## kdsA – 2-dehydro-3-deoxyphosphooctonate aldolase, Rhizobium favelukesii

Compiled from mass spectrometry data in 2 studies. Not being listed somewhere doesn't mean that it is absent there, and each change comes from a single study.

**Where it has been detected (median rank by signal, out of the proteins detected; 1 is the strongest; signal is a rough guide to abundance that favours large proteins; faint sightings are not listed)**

- cultured cells	#380 of 3300 (1 study)

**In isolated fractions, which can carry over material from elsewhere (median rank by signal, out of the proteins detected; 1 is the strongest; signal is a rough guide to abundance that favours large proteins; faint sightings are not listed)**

- cultured cells, membranes	#550 of 2800 (1 study)
- cultured cells, cytosol	#460 of 1800 (1 study)